**Danio rerio fam135a Protein FAM135A isoform X1 [A0A8M3B870]**

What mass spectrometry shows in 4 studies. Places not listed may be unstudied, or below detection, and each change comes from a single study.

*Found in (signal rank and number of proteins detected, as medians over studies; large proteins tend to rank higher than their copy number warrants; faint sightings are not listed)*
* larval trunk; rank 1600 of 6800 (1 study)
* sperm; rank 1500 of 4700 (1 study)
* embryo; rank 2900 of 7700 (1 study)
* PAC2 cells; rank 3600 of 6400 (1 study)